Title: Small nuclear ribonucleoprotein Sm D2 (5572581), Aedes aegypti

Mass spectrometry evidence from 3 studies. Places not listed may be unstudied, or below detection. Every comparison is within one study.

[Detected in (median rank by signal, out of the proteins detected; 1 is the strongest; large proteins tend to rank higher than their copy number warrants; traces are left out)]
Aag-2 cells	rank 760 of 1400 (1 study)
testis (Aedes aegypti with Wolbachia pipientis)	rank 1000 of 2400 (1 study)
midgut	rank 1700 of 2900 (1 study)